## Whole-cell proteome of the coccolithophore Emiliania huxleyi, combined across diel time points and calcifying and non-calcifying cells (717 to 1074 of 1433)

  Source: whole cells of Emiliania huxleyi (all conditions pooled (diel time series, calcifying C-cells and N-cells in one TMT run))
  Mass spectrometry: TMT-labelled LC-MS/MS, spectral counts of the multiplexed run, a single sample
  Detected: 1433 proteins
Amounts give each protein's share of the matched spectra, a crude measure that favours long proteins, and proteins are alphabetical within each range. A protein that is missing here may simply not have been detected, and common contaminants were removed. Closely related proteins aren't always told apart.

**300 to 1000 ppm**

| symbol | accession | protein name |
| --- | --- | --- |
| A0A6V2TXV1 | A0A6V2TXV1 | glucose-6-phosphate 1-epimerase |
| ASL1 | R1D6J9 | Argininosuccinate lyase |
| COPB2-1 | R1ES53 | Coatomer subunit beta' |
| EHUX00137_LOCUS10068 | A0A7S3RYR3 | Cytosol aminopeptidase domain-containing protein |
| EHUX00137_LOCUS10242 | A0A7S3W790 | Uncharacterized protein |
| EHUX00137_LOCUS10439 | A0A7S3W6S8 | Uncharacterized protein |
| EHUX00137_LOCUS1293 | A0A7S3RFD1 | EF-hand domain-containing protein |
| EHUX00137_LOCUS16179 | A0A7S3WCG2 | V-type proton ATPase subunit S1/VOA1 transmembrane domain-containing protein |
| EHUX00137_LOCUS17151 | A0A7S3WC14 | VWFA domain-containing protein |
| EHUX00137_LOCUS19134 | A0A7S3WFA1 | NAD-dependent epimerase/dehydratase domain-containing protein |
| EHUX00137_LOCUS19850 | A0A7S3SFF9 | very-long-chain (3R)-3-hydroxyacyl-CoA dehydratase |
| EHUX00137_LOCUS21229 | A0A7S3WHB1 | AAA+ ATPase domain-containing protein |
| EHUX00137_LOCUS22609 | A0A7S3SM08 | UDP-galactopyranose mutase C-terminal domain-containing protein |
| EHUX00137_LOCUS23146 | A0A7S3SMW2 | Phospholipid/glycerol acyltransferase domain-containing protein |
| EHUX00137_LOCUS24218 | A0A7S3SP76 | Cysteinyl-tRNA ligase anticodon binding domain-containing protein |
| EHUX00137_LOCUS24629 | A0A6T0EX25 | DNA-directed RNA polymerase subunit beta |
| EHUX00137_LOCUS24802 | A0A6V2SLW3 | Malonyl-CoA:ACP transacylase (MAT) domain-containing protein |
| EHUX00137_LOCUS24879 | A0A7S3WK47 | Peptidyl-prolyl cis-trans isomerase |
| EHUX00137_LOCUS25566 | A0A7S3SRV6 | Proteasome subunit beta |
| EHUX00137_LOCUS26034 | A0A7S3SSK6 | Uncharacterized protein |
| EHUX00137_LOCUS26898 | A0A7S3STZ0 | p-aminobenzoic acid synthase |
| EHUX00137_LOCUS27443 | A0A7S3WN99 | Opine dehydrogenase domain-containing protein |
| EHUX00137_LOCUS27923 | A0A7S3WMX2 | Uncharacterized protein |
| EHUX00137_LOCUS27943 | A0A7S3SWB1 | GrpE protein homolog |
| EHUX00137_LOCUS29758 | A0A7S3T149 | 60S ribosomal protein L12 |
| EHUX00137_LOCUS30028 | A0A6V2TI02 | Uncharacterized protein |
| EHUX00137_LOCUS3012 | A0A7S3RJ13 | 60S ribosomal protein L31 |
| EHUX00137_LOCUS31974 | A0A7S3T5N4 | 2-isopropylmalate synthase |
| EHUX00137_LOCUS33807 | A0A7S3T9P2 | tryptophan--tRNA ligase |
| EHUX00137_LOCUS34885 | R1G791 | Uncharacterized protein |
| EHUX00137_LOCUS35668 | A0A7S3TBG3 | Glutamate synthase |
| EHUX00137_LOCUS37732 | A0A7S3TG01 | Light harvesting protein |
| EHUX00137_LOCUS37851 | A0A7S3WXE3 | Glucosylceramidase |
| EHUX00137_LOCUS38370 | A0A7S3TH81 | RuvB-like helicase |
| EHUX00137_LOCUS39295 | A0A7S3TJ36 | Uncharacterized protein |
| EHUX00137_LOCUS40870 | A0A7S3TLZ9 | GST N-terminal domain-containing protein |
| EHUX00137_LOCUS41631 | A0A7S3X0N8 | Bicarbonate transporter-like transmembrane domain-containing protein |
| EHUX00137_LOCUS42234 | A0A6V2XBP2 | Methyltransferase domain-containing protein |
| EHUX00137_LOCUS43656 | A0A7S3TSV3 | UBC core domain-containing protein |
| EHUX00137_LOCUS43984 | A0A7S3TTJ7 | Uncharacterized protein |
| EHUX00137_LOCUS44717 | A0A6S9THC2 | dihydrolipoyllysine-residue succinyltransferase |
| EHUX00137_LOCUS44975 | A0A6V2YBI4 | Thioredoxin domain-containing protein |
| EHUX00137_LOCUS45300 | A0A7S3TW08 | Uncharacterized protein |
| EHUX00137_LOCUS45831 | A0A7S3TXC3 | aspartate-semialdehyde dehydrogenase |
| EHUX00137_LOCUS47027 | A0A7S3TZN7 | Ubiquitin-like domain-containing protein |
| EHUX00137_LOCUS47540 | A0A7S3X7G3 | Eukaryotic translation initiation factor 4E |
| EHUX00137_LOCUS4786 | A0A7S3RMU1 | B30.2/SPRY domain-containing protein |
| EHUX00137_LOCUS4807 | A0A7S3W1I4 | acetolactate synthase |
| EHUX00137_LOCUS48633 | A0A7S3X8R7 | Uncharacterized protein |
| EHUX00137_LOCUS5845 | A0A6S9VIQ6 | Aminomethyltransferase |
| EHUX00137_LOCUS601 | R1G2T3 | Ketopantoate reductase C-terminal domain-containing protein |
| EHUX00137_LOCUS6473 | A0A7S3W2F9 | Hydroxymethylglutaryl-CoA synthase |
| EHUX00137_LOCUS709 | A0A6S9XP14 | Proteasome subunit beta |
| EHUX00137_LOCUS8316 | A0A7S3RUK4 | Phosphomannomutase |
| EHUX00137_LOCUS9791 | A0A7S3RX59 | Histone deacetylase interacting domain-containing protein |
| EMIHUDRAFT_101295 | R1CFL2 | Uncharacterized protein |
| EMIHUDRAFT_105039 | R1DJG5 | Tetratricopeptide repeat protein |
| EMIHUDRAFT_107175 | R1B932 | valine--tRNA ligase |
| EMIHUDRAFT_110744 | R1FJC8 | Uncharacterized protein |
| EMIHUDRAFT_111354 | R1DGK1 | DEK-C domain-containing protein |
| EMIHUDRAFT_114164 | R1D0V2 | Uncharacterized protein |
| EMIHUDRAFT_196543 | R1C7W5 | Tic22-like family protein |
| EMIHUDRAFT_208792 | R1EGQ9 | Uncharacterized protein |
| EMIHUDRAFT_217660 | R1D0H2 | RNA-binding protein |
| EMIHUDRAFT_223278 | R1DY40 | Ribosomal protein S8 |
| EMIHUDRAFT_243741 | R1E6A7 | Uncharacterized protein |
| EMIHUDRAFT_252069 | R1FEL1 | HMG box domain-containing protein |
| EMIHUDRAFT_317489 | R1FL12 | NAD-dependent epimerase/dehydratase domain-containing protein |
| EMIHUDRAFT_350646 | R1BIB0 | Signal recognition particle SRP54 subunit M-domain domain-containing protein |
| EMIHUDRAFT_351387 | R1FUU7 | AAA+ ATPase domain-containing protein |
| EMIHUDRAFT_354643 | R1CNC9 | Inosine/uridine-preferring nucleoside hydrolase domain-containing protein |
| EMIHUDRAFT_354741 | R1CHH6 | 40S ribosomal protein S6 |
| EMIHUDRAFT_357995 | R1BMI0 | CRAL-TRIO domain-containing protein |
| EMIHUDRAFT_362530 | R1FB69 | NAD(P)-binding domain-containing protein |
| EMIHUDRAFT_363991 | R1B540 | Uncharacterized protein |
| EMIHUDRAFT_366908 | R1EJA0 | S1 motif domain-containing protein |
| EMIHUDRAFT_413787 | R1FFP1 | Aspartate aminotransferase |
| EMIHUDRAFT_413904 | R1BZZ1 | Methylenetetrahydrofolate dehydrogenase |
| EMIHUDRAFT_414681 | R1BXQ5 | Chloroplast beta-keto acyl reductase |
| EMIHUDRAFT_417816 | R1FQX8 | Cytochrome c-553 |
| EMIHUDRAFT_418142 | R1FB35 | 60S ribosomal protein L23 |
| EMIHUDRAFT_419908 | R1D6H4 | Transaldolase |
| EMIHUDRAFT_425211 | R1DVJ1 | Uncharacterized protein |
| EMIHUDRAFT_426559 | R1FLY7 | Eukaryotic translation initiation factor 3 subunit E |
| EMIHUDRAFT_427003 | R1CUT6 | Myo-inositol 2-dehydrogenase |
| EMIHUDRAFT_428552 | R1B5H9 | Eukaryotic peptide chain release factor GTP-binding subunit |
| EMIHUDRAFT_428968 | R1FSH3 | Ferredoxin--nitrite reductase, chloroplastic |
| EMIHUDRAFT_430456 | R1CJ73 | NDUFA5/B13 subunit of NADH:ubiquinone oxidoreductase |
| EMIHUDRAFT_431018 | R1BYC9 | Uncharacterized protein |
| EMIHUDRAFT_432765 | R1BXL9 | CS domain-containing protein |
| EMIHUDRAFT_432777 | R1DW72 | Proteasome subunit beta |
| EMIHUDRAFT_434980 | R1EKK8 | Uncharacterized protein |
| EMIHUDRAFT_436031 | R1EGY0 | Delta CA |
| EMIHUDRAFT_437163 | R1DEY5 | Peptidase C1A papain C-terminal domain-containing protein |
| EMIHUDRAFT_438450 | R1BE67 | Small nuclear ribonucleoprotein Sm D3 |
| EMIHUDRAFT_438507 | R1G3P4 | Uncharacterized protein |
| EMIHUDRAFT_439151 | R1CQH2 | glutathione transferase |
| EMIHUDRAFT_440609 | R1EZ10 | asparagine--tRNA ligase |
| EMIHUDRAFT_441392 | R1DEL6 | Large ribosomal subunit protein eL14 domain-containing protein |
| EMIHUDRAFT_441505 | R1DFC2 | Bromo domain-containing protein |
| EMIHUDRAFT_441547 | R1DF70 | Acyl-CoA dehydrogenase family member 11 |
| EMIHUDRAFT_442529 | R1D5U5 | 60S ribosomal protein L36 |
| EMIHUDRAFT_444073 | R1CKT7 | NAD(P)-binding domain-containing protein |
| EMIHUDRAFT_444583 | R1CEI4 | Uncharacterized protein |
| EMIHUDRAFT_445002 | R1C8Y0 | Clathrin light chain |
| EMIHUDRAFT_445015 | R1C8U1 | Superoxide dismutase |
| EMIHUDRAFT_44530 | R1BQY3 | Glyceraldehyde 3-phosphate dehydrogenase |
| EMIHUDRAFT_447450 | R1G7C1 | Nuclear migration protein nudC |
| EMIHUDRAFT_447532 | R1FSB1 | Uncharacterized protein |
| EMIHUDRAFT_448167 | R1BWX3 | Uncharacterized protein |
| EMIHUDRAFT_448870 | R1DWQ3 | Phospholipase A-2-activating protein |
| EMIHUDRAFT_450290 | R1CUY7 | Leucine-rich repeat-containing N-terminal plant-type domain-containing protein |
| EMIHUDRAFT_450620 | R1ELV6 | Prolyl oligopeptidase |
| EMIHUDRAFT_450707 | R1EMS4 | GH16 domain-containing protein |
| EMIHUDRAFT_451950 | R1BTJ0 | enoyl-[acyl-carrier-protein] reductase |
| EMIHUDRAFT_453760 | R1CRA5 | AAA+ ATPase domain-containing protein |
| EMIHUDRAFT_454161 | R1FY57 | T-complex protein 1 subunit eta |
| EMIHUDRAFT_454930 | R1FUT0 | UTP-monosaccharide-1-phosphate uridylyltransferase |
| EMIHUDRAFT_455437 | R1DHI4 | N-acetyltransferase domain-containing protein |
| EMIHUDRAFT_456543 | R1FBD3 | glutamate-5-semialdehyde dehydrogenase |
| EMIHUDRAFT_461839 | R1BBK2 | Alcohol dehydrogenase-like N-terminal domain-containing protein |
| EMIHUDRAFT_463658 | R1CH70 | Protoporphyrinogen oxidase |
| EMIHUDRAFT_465301 | R1BKA6 | Uncharacterized protein |
| EMIHUDRAFT_465547 | R1DCS9 | ATP-dependent Clp protease proteolytic subunit |
| EMIHUDRAFT_465919 | R1DBB0 | Aminotransferase class V domain-containing protein |
| EMIHUDRAFT_470643 | R1DZT7 | Phosphoribosylformylglycinamidine synthase |
| EMIHUDRAFT_48468 | R1BUK7 | peptidylprolyl isomerase |
| EMIHUDRAFT_66170 | R1DP38 | Histone H2A |
| GAP1 | R1FBR5 | glyceraldehyde-3-phosphate dehydrogenase (NADP(+)) (phosphorylating) |
| GR1 | R1DM96 | Glutathione reductase |
| J3RXY9 | J3RXY9 | fructose-bisphosphate aldolase |
| MCM7 | R1C2G9 | DNA replication licensing factor MCM7 |
| MGO | R1FSU7 | Putative mago nashi |
| MVK1 | R1D020 | Mevalonate kinase |
| PRO | R1F1U7 | Profilin |
| PYC1 | R1DFR1 | Pyruvate carboxylase |
| R1EKI3 | R1EKI3 | Uncharacterized protein |
| rpl27 | Q4G3B1 | Large ribosomal subunit protein bL27c |
| rpoB | Q4G3A7 | DNA-directed RNA polymerase subunit beta |
| rps17 | Q4G357 | Small ribosomal subunit protein uS17c |
| rps9 | Q4G346 | Small ribosomal subunit protein uS9c |
| ycf24 | Q4G3E3 | ABC transporter |
| ycf4 | Q4G3A9 | Photosystem I assembly protein Ycf4 |

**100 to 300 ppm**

| gene | accession | protein |
| --- | --- | --- |
| 16PFK1 | R1B8K3 | Pyrophosphate-dependent fructose-1,6-bisphosphatase |
| A0A7S3RMS7 | A0A7S3RMS7 | Ubiquitin-like domain-containing protein |
| AROM | R1G2X4 | 3-phosphoshikimate 1-carboxyvinyltransferase |
| EHUX00137_LOCUS10170 | A0A7S3RYH1 | P-type Ca(2+) transporter |
| EHUX00137_LOCUS10202 | R1DAX5 | Proteasome subunit beta |
| EHUX00137_LOCUS11310 | A0A7S3S0N5 | Uncharacterized protein |
| EHUX00137_LOCUS13116 | A0A7S3S401 | Aminotransferase class I/classII large domain-containing protein |
| EHUX00137_LOCUS15167 | A0A7S3WA64 | Uncharacterized protein |
| EHUX00137_LOCUS15541 | A0A7S3S7C1 | Uncharacterized protein |
| EHUX00137_LOCUS15615 | A0A7S3WAH7 | Uncharacterized protein |
| EHUX00137_LOCUS1738 | A0A7S3VXF2 | Uncharacterized protein |
| EHUX00137_LOCUS17735 | A0A7S3SBZ2 | ACT domain-containing protein |
| EHUX00137_LOCUS17828 | A0A7S3SBL5 | CCAAT-binding factor domain-containing protein |
| EHUX00137_LOCUS18513 | A0A7S3SCX2 | K Homology domain-containing protein |
| EHUX00137_LOCUS19100 | A0A6U8NNT0 | Sideroflexin |
| EHUX00137_LOCUS19423 | A0A7S3WES3 | FAD-binding domain-containing protein |
| EHUX00137_LOCUS19881 | A0A7S3WEL3 | J domain-containing protein |
| EHUX00137_LOCUS20154 | A0A7S3SGX8 | RRM domain-containing protein |
| EHUX00137_LOCUS20274 | A0A7S3SG56 | Peptidyl-prolyl cis-trans isomerase |
| EHUX00137_LOCUS20594 | A0A7S3WF91 | Uncharacterized protein |
| EHUX00137_LOCUS20687 | A0A7S3SH47 | ATP-dependent chaperone ClpB |
| EHUX00137_LOCUS21214 | A0A7S3SI00 | 2Fe-2S ferredoxin-type domain-containing protein |
| EHUX00137_LOCUS22346 | A0A7S3WGZ8 | tyrosine--tRNA ligase |
| EHUX00137_LOCUS23766 | A0A6U8X1B2 | Nucleoside diphosphate kinase |
| EHUX00137_LOCUS24353 | A0A7S3SPA7 | Semialdehyde dehydrogenase NAD-binding domain-containing protein |
| EHUX00137_LOCUS25791 | A0A7S3ST26 | U-box domain-containing protein |
| EHUX00137_LOCUS26700 | A0A7S3STK6 | Rubredoxin-like domain-containing protein |
| EHUX00137_LOCUS27049 | R1CKA0 | CobW C-terminal domain-containing protein |
| EHUX00137_LOCUS27217 | A0A7S3WM75 | tripeptidyl-peptidase II |
| EHUX00137_LOCUS27658 | A0A7S3SX12 | O-methyltransferase |
| EHUX00137_LOCUS2774 | A0A7S3VYJ3 | Photosystem II reaction center Psb28 protein |
| EHUX00137_LOCUS27944 | A0A7S3SXL4 | Calreticulin |
| EHUX00137_LOCUS27982 | A0A7S3SW15 | Nucleoid-associated protein |
| EHUX00137_LOCUS28662 | A0A7S3SXJ2 | Phospholipase B-like |
| EHUX00137_LOCUS2934 | A0A7S3RIM0 | 40S ribosomal protein S24 |
| EHUX00137_LOCUS31465 | A0A7S3WR29 | Uncharacterized protein |
| EHUX00137_LOCUS31469 | A0A7S3T3E7 | Nodulation protein E |
| EHUX00137_LOCUS33290 | A0A6V2UD34 | MAPEG family protein |
| EHUX00137_LOCUS33504 | A0A7S3T7A8 | Glutamate-1-semialdehyde 2,1-aminomutase |
| EHUX00137_LOCUS34225 | A0A7S3T8P7 | Elongation factor P |
| EHUX00137_LOCUS34270 | A0A7S3T8R7 | 2-oxoisovalerate dehydrogenase subunit alpha |
| EHUX00137_LOCUS35874 | A0A7S3TDS7 | Band 7 domain-containing protein |
| EHUX00137_LOCUS36828 | A0A7S3TDX0 | Uncharacterized protein |
| EHUX00137_LOCUS37067 | A0A7S3WWY1 | Uncharacterized protein |
| EHUX00137_LOCUS37363 | A0A7S3WWY7 | Peptidyl-prolyl cis-trans isomerase |
| EHUX00137_LOCUS39767 | A0A7S3TLT9 | DNA 3'-5' helicase |
| EHUX00137_LOCUS39806 | A0A7S3TKA8 | Uncharacterized protein |
| EHUX00137_LOCUS39963 | A0A7S3TM81 | indole-3-glycerol-phosphate synthase |
| EHUX00137_LOCUS40057 | A0A7S3TKA3 | Dihydrolipoamide acetyltransferase component of pyruvate dehydrogenase complex |
| EHUX00137_LOCUS40609 | A0A7S3X0H1 | PBP domain-containing protein |
| EHUX00137_LOCUS40699 | A0A6V2WQE6 | Serine--tRNA ligase |
| EHUX00137_LOCUS41587 | A0A7S3TQK0 | RanBD1 domain-containing protein |
| EHUX00137_LOCUS42313 | A0A7S3X3X5 | Uncharacterized protein |
| EHUX00137_LOCUS43158 | A0A7S3TRV0 | Cytochrome c domain-containing protein |
| EHUX00137_LOCUS43911 | A0A6V2Y0Y2 | Amino acid transporter transmembrane domain-containing protein |
| EHUX00137_LOCUS45259 | A0A7S3TXN3 | Light harvesting protein |
| EHUX00137_LOCUS46159 | A0A7S3X5S9 | 15-cis-phytoene synthase |
| EHUX00137_LOCUS46280 | A0A7S3TZQ6 | Carrier domain-containing protein |
| EHUX00137_LOCUS46438 | A0A7S3X6T6 | Dihydrodipicolinate synthase family protein |
| EHUX00137_LOCUS46979 | A0A7S3TZK3 | Glutaredoxin domain-containing protein |
| EHUX00137_LOCUS47253 | A0A7S3U084 | Uncharacterized protein |
| EHUX00137_LOCUS4732 | A0A7S3RMI8 | NADH dehydrogenase subunit 11 |
| EHUX00137_LOCUS47372 | A0A7S3X6P8 | GOLD domain-containing protein |
| EHUX00137_LOCUS47536 | A0A6S9VD53 | (d)CMP kinase |
| EHUX00137_LOCUS47632 | A0A7S3U1C0 | Small nuclear ribonucleoprotein G |
| EHUX00137_LOCUS48108 | A0A7S3U2H1 | Mitochondrial 2-oxoglutarate/malate carrier protein |
| EHUX00137_LOCUS48522 | A0A7S3U4G6 | NADH:ubiquinone oxidoreductase 30kDa subunit domain-containing protein |
| EHUX00137_LOCUS48581 | A0A7S3XAJ6 | phosphoserine phosphatase |
| EHUX00137_LOCUS48663 | A0A7S3X985 | 60S ribosomal protein L34 |
| EHUX00137_LOCUS5084 | A0A7S3W0Y1 | PSI-F |
| EHUX00137_LOCUS5235 | A0A7S3RPW7 | Uncharacterized protein |
| EHUX00137_LOCUS5649 | A0A6V2MF47 | TPM domain-containing protein |
| EHUX00137_LOCUS6735 | A0A6V2MQA7 | UDP-glucose 4-epimerase |
| EHUX00137_LOCUS7038 | A0A7S3W2J5 | Peptidase M3A/M3B catalytic domain-containing protein |
| EHUX00137_LOCUS7672 | A0A7S3RTE5 | CS domain-containing protein |
| EHUX00137_LOCUS8268 | A0A6U8Q904 | Glucokinase |
| EHUX00137_LOCUS9456 | A0A7S3RXE1 | Uncharacterized protein |
| EMIHUDRAFT_101973 | R1DZG7 | CSD domain-containing protein |
| EMIHUDRAFT_108586 | R1G3F2 | 3-keto-5-aminohexanoate cleavage enzyme |
| EMIHUDRAFT_112566 | R1EYP7 | 4-hydroxy-3-methylbut-2-enyl diphosphate reductase |
| EMIHUDRAFT_120906 | R1BFE7 | Putative Methylmalonyl-coenzyme A mutase |
| EMIHUDRAFT_121228 | R1CWC4 | ABC transporter domain-containing protein |
| EMIHUDRAFT_121729 | R1CZ51 | Uncharacterized protein |
| EMIHUDRAFT_125588 | R1DXD0 | Leucine-rich repeat-containing N-terminal plant-type domain-containing protein |
| EMIHUDRAFT_194264 | R1G137 | Pentapeptide repeat-containing protein |
| EMIHUDRAFT_194718 | R1FSH2 | RRM domain-containing protein |
| EMIHUDRAFT_198604 | R1DEN0 | Acetylornithine aminotransferase |
| EMIHUDRAFT_200099 | R1FKM7 | Uncharacterized protein |
| EMIHUDRAFT_205459 | R1EID3 | Peptidyl-prolyl cis-trans isomerase |
| EMIHUDRAFT_208172 | R1CEB5 | tRNA-binding domain-containing protein |
| EMIHUDRAFT_213655 | R1DNJ1 | fumarylacetoacetase |
| EMIHUDRAFT_216904 | R1BI50 | Uncharacterized protein |
| EMIHUDRAFT_218410 | R1BDT8 | Agenet domain-containing protein |
| EMIHUDRAFT_231839 | R1D963 | Uncharacterized protein |
| EMIHUDRAFT_231986 | R1D7L7 | Arginine biosynthesis bifunctional protein ArgJ, mitochondrial |
| EMIHUDRAFT_233748 | R1D2R3 | SET domain-containing protein |
| EMIHUDRAFT_237069 | R1ET63 | SOUL heme-binding protein |
| EMIHUDRAFT_239558 | R1CKP5 | Uncharacterized protein |
| EMIHUDRAFT_252473 | R1DM18 | J domain-containing protein |
| EMIHUDRAFT_252747 | R1DGZ3 | WH2 domain-containing protein |
| EMIHUDRAFT_311445 | R1FZB5 | Uncharacterized protein |
| EMIHUDRAFT_349242 | R1E2F8 | Uncharacterized protein |
| EMIHUDRAFT_352067 | R1DF81 | Nitroreductase domain-containing protein |
| EMIHUDRAFT_352637 | R1EZU4 | ABM domain-containing protein |
| EMIHUDRAFT_356218 | R1DNC0 | non-specific serine/threonine protein kinase |
| EMIHUDRAFT_361737 | R1FYC1 | ferredoxin--NADP(+) reductase |
| EMIHUDRAFT_365614 | R1D4J5 | sphingolipid C(9)-methyltransferase |
| EMIHUDRAFT_415523 | R1F3A0 | Nodulation protein E |
| EMIHUDRAFT_416100 | R1C280 | Membrane insertase YidC/Oxa/ALB C-terminal domain-containing protein |
| EMIHUDRAFT_416247 | R1E340 | UBC core domain-containing protein |
| EMIHUDRAFT_416626 | R1EVH3 | Sugar phosphate transporter domain-containing protein |
| EMIHUDRAFT_420527 | R1DK71 | Tr-type G domain-containing protein |
| EMIHUDRAFT_421007 | R1DCT2 | Nascent polypeptide-associated complex subunit alpha-like UBA domain-containing protein |
| EMIHUDRAFT_422007 | R1DYI5 | Carbamoyl-phosphate synthase |
| EMIHUDRAFT_424494 | R1EAI8 | 50S ribosomal protein L32, chloroplastic |
| EMIHUDRAFT_424835 | R1EEI4 | Lon protease homolog |
| EMIHUDRAFT_426871 | R1D023 | arginine--tRNA ligase |
| EMIHUDRAFT_427030 | R1EUE7 | Homoserine dehydrogenase |
| EMIHUDRAFT_428621 | R1D674 | AAA+ ATPase domain-containing protein |
| EMIHUDRAFT_432669 | R1CCX2 | Protein kinase domain-containing protein |
| EMIHUDRAFT_433509 | R1FX02 | catechol O-methyltransferase |
| EMIHUDRAFT_433800 | R1DIQ7 | Mesencephalic astrocyte-derived neurotrophic factor homolog |
| EMIHUDRAFT_433854 | R1FIZ5 | Large ribosomal subunit protein uL15/eL18 domain-containing protein |
| EMIHUDRAFT_434759 | R1EZN3 | Vacuolar import/degradation Vid27 C-terminal domain-containing protein |
| EMIHUDRAFT_43480 | R1CWH2 | CobW C-terminal domain-containing protein |
| EMIHUDRAFT_434886 | R1CXI3 | Nucleolar protein 56 |
| EMIHUDRAFT_434941 | R1EKB0 | EF-hand domain-containing protein |
| EMIHUDRAFT_435279 | R1EQ84 | Uncharacterized protein |
| EMIHUDRAFT_435425 | R1ENV3 | peptidylprolyl isomerase |
| EMIHUDRAFT_435860 | R1EC27 | Uncharacterized protein |
| EMIHUDRAFT_436621 | R1E4Z4 | PPM-type phosphatase domain-containing protein |
| EMIHUDRAFT_436948 | R1DZE0 | PDZ domain-containing protein |
| EMIHUDRAFT_437007 | R1DI06 | Acyl carrier protein |
| EMIHUDRAFT_437057 | R1DH86 | Peptidase C1A papain C-terminal domain-containing protein |
| EMIHUDRAFT_437585 | R1D4W9 | ShKT domain-containing protein |
| EMIHUDRAFT_438498 | R1D9Z6 | Uncharacterized protein |
| EMIHUDRAFT_438642 | R1BBE1 | Putative ABC transporter |
| EMIHUDRAFT_438904 | R1B834 | Diaminopimelate decarboxylase |
| EMIHUDRAFT_439197 | R1B5N2 | Uncharacterized protein |
| EMIHUDRAFT_440046 | R1FZ36 | TauD/TfdA-like domain-containing protein |
| EMIHUDRAFT_440362 | R1FES8 | Uncharacterized protein |
| EMIHUDRAFT_440649 | R1DLA7 | Uncharacterized protein |
| EMIHUDRAFT_441219 | R1DHZ2 | Bromo domain-containing protein |
| EMIHUDRAFT_442861 | R1EQY6 | Calnexin |
| EMIHUDRAFT_443238 | R1EWC7 | Alkyl hydroperoxide reductase subunit C/ Thiol specific antioxidant domain-containing protein |
| EMIHUDRAFT_444395 | R1CGD3 | Uncharacterized protein |
| EMIHUDRAFT_444719 | R1CC10 | Uncharacterized protein |
| EMIHUDRAFT_446770 | R1DZD5 | Uncharacterized protein |
| EMIHUDRAFT_447219 | R1CRD4 | Thioredoxin domain-containing protein |
| EMIHUDRAFT_447400 | R1E2G0 | peptidylprolyl isomerase |
| EMIHUDRAFT_448230 | R1E1H8 | Calponin-homology (CH) domain-containing protein |
| EMIHUDRAFT_449516 | R1FFP7 | Uncharacterized protein |
| EMIHUDRAFT_449867 | R1D1X2 | 3-methyl-2-oxobutanoate dehydrogenase (2-methylpropanoyl-transferring) |
| EMIHUDRAFT_449943 | R1F526 | Guanylate kinase-like domain-containing protein |
| EMIHUDRAFT_450168 | R1EKF4 | Cyclic nucleotide-binding domain-containing protein |
| EMIHUDRAFT_450766 | R1E6C8 | Phospholipid/glycerol acyltransferase domain-containing protein |
| EMIHUDRAFT_451200 | R1C7W7 | Uncharacterized protein |
| EMIHUDRAFT_451695 | R1BYH7 | Uncharacterized protein |
| EMIHUDRAFT_451959 | R1DXV0 | Nucleoside-diphosphate kinase |
| EMIHUDRAFT_453310 | R1DFC4 | non-specific serine/threonine protein kinase |
| EMIHUDRAFT_453465 | R1CVJ0 | Macro domain-containing protein |
| EMIHUDRAFT_454037 | R1D4R4 | Carrier domain-containing protein |
| EMIHUDRAFT_455270 | R1DL81 | Uncharacterized protein |
| EMIHUDRAFT_456021 | R1DB32 | Large ribosomal subunit protein uL15 |
| EMIHUDRAFT_456050 | R1F113 | Uncharacterized protein |
| EMIHUDRAFT_457171 | R1EWT9 | Tyrosinase copper-binding domain-containing protein |
| EMIHUDRAFT_457292 | R1EJD8 | PCI domain-containing protein |
| EMIHUDRAFT_457349 | R1CUC6 | Translocon Sec61/SecY plug domain-containing protein |
| EMIHUDRAFT_457603 | R1CRI1 | Uncharacterized protein |
| EMIHUDRAFT_457781 | R1EMW7 | Uncharacterized protein |
| EMIHUDRAFT_459165 | R1DPY2 | Uncharacterized protein |
| EMIHUDRAFT_459379 | R1BY62 | Proteasome subunit beta |
| EMIHUDRAFT_461181 | R1E8B1 | Prolyl 4-hydroxylase alpha subunit domain-containing protein |
| EMIHUDRAFT_462437 | R1FIP1 | Ubiquinol oxidase |
| EMIHUDRAFT_462652 | R1DCQ9 | PCI domain-containing protein |
| EMIHUDRAFT_462864 | R1EX38 | Saposin B-type domain-containing protein |
| EMIHUDRAFT_463792 | R1CDX2 | Eukaryotic translation initiation factor 3 subunit L |
| EMIHUDRAFT_464368 | R1C1K9 | ABC transporter domain-containing protein |
| EMIHUDRAFT_464891 | R1BQV6 | EF-hand domain-containing protein |
| EMIHUDRAFT_466422 | R1FYS5 | Uncharacterized protein |
| EMIHUDRAFT_466668 | R1FUG6 | Methylcrotonoyl-CoA carboxylase |
| EMIHUDRAFT_466725 | R1FTN0 | Glycoside hydrolase family 2 catalytic domain-containing protein |
| EMIHUDRAFT_467294 | R1FKH0 | Monooxygenase FAD-binding protein |
| EMIHUDRAFT_470734 | R1DFP5 | CCR4-NOT transcription complex subunit 1 |
| EMIHUDRAFT_558042 | R1ENE1 | Glycosyltransferase, family 20 |
| EMIHUDRAFT_558363 | R1FYD3 | Coatomer subunit gamma |
| EMIHUDRAFT_59431 | R1FGI1 | Large ribosomal subunit protein uL23 N-terminal domain-containing protein |
| EMIHUDRAFT_60245 | R1CXH0 | 40S ribosomal protein S25 |
| EMIHUDRAFT_60433 | R1F3Q3 | Glutaredoxin domain-containing protein |
| EMIHUDRAFT_65073 | R1E6E1 | Uncharacterized protein |
| EMIHUDRAFT_70361 | R1FWB3 | ATP synthase delta chain, mitochondrial |
| EMIHUDRAFT_71170 | R1DYR5 | Sm domain-containing protein |
| EMIHUDRAFT_73171 | R1F4L3 | MPN domain-containing protein |
| EMIHUDRAFT_99428 | R1F9Q5 | Uncharacterized protein |
| GLN4 | R1DWQ0 | Glutamine synthetase |
| GPX4 | R1DLI3 | Glutathione peroxidase |
| Lhcf43 | R1DG90 | Light harvesting protein |
| Lhcf47 | R1DLJ5 | Light harvesting protein |
| MSRA2 | R1E5X3 | peptide-methionine (S)-S-oxide reductase |
| OMT1 | R1F206 | 2-oxoglutarate/malate translocator |
| petB | Q4G3F8 | Cytochrome b6 |
| PKS8 | R1DLD1 | Polyketide synthase |
| psaL | Q4G3B5 | Photosystem I reaction center subunit XI |
| R1BIA9 | R1BIA9 | Large ribosomal subunit protein uL24 C-terminal domain-containing protein |
| Rab1c | R1FMT1 | Ras-related protein |
| Rab2-1 | R1DKC2 | Rab2, rab family GTPase |
| Rab5b-2 | R1BU11 | GTP-binding protein |
| rpl20 | Q4G3E9 | Large ribosomal subunit protein bL20c |
| rpoC2 | Q4G3A5 | DNA-directed RNA polymerase subunit beta'' |
| rps12 | Q4G344 | Small ribosomal subunit protein uS12c |
| rps18 | Q4G3D9 | Small ribosomal subunit protein bS18c |
| rps19 | Q4G361 | Small ribosomal subunit protein uS19c |
| SEC24A | R1F9V3 | Secretory protein 24A |
| SEC31 | R1DJT7 | Secretory protein 31 |
| UROD3 | R1BGZ1 | Uroporphyrinogen decarboxylase |